daf-15 – Raptor N-terminal CASPase-like domain-containing protein in Caenorhabditis elegans

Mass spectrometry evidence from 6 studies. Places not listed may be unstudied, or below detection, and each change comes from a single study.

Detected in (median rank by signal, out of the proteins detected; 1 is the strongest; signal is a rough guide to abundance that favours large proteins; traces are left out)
* young adult	rank 2200 of 5400 (1 study)
* larva	rank 2000 of 3300 (1 study)

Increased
* day 6 vs day 0, wild type — insoluble protein aggregates from Caenorhabditis elegans — 1.6× (n=3)
* ufd-3 mutant vs wild type — whole Caenorhabditis elegans worms — 1.5× (n=3)
* added Sip1 vs no added chaperone — insoluble fraction of lysate from non-synchronized hsp-17 deletion Caenorhabditis elegans heated at 37 °C — 4.3× (n=4)

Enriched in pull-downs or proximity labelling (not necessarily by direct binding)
* Sip1 pull-down vs pre-immune serum control, at 20 °C — antiserum co-immunoprecipitations from lysate of mixed-stage Caenorhabditis elegans worms — 4.2× (n=3)
* Hsp16.2 pull-down vs pre-immune serum control, at 20 °C — antiserum co-immunoprecipitations from lysate of mixed-stage Caenorhabditis elegans worms — 3.1× (n=3)

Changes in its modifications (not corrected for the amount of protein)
* S1703 phosphorylation (G5EF88): daf-15 knockdown vs control — L1 larvae of Caenorhabditis elegans — 2.4× lower (n=10)
* S912 phosphorylation (G5EF88): daf-15 knockdown vs control — L1 larvae of Caenorhabditis elegans — quantified only in control (n=10)